== Arx, Homeobox protein ARX, Mus musculus [O35085] ==

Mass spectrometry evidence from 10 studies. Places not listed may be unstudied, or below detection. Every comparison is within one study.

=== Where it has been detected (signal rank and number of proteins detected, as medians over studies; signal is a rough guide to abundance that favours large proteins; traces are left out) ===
- primary neurons | no. 920 of 9200 (1 study)
- inhibitory forebrain neurons | no. 1300 of 3800 (1 study)
- spermatocytes | no. 3500 of 7000 (1 study)
- ovary | no. 3700 of 6900 (2 studies, 3500 to 4000)
- neocortex | no. 3400 of 5100 (1 study)
- cortical neurons | no. 4100 of 6900 (3 studies, 3600 to 5000)

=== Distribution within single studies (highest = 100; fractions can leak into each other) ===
- fractions of neural stem cells: whole 100, nucleus 66, cytosol 38

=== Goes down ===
- zygotene vs leptotene spermatocytes — sorted male germ cells from mouse testis — quantified only in Leptotene (n=3)

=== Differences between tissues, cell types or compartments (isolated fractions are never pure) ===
- nucleus vs cytosol — mouse neural stem cells — 1.7-fold higher (n=4)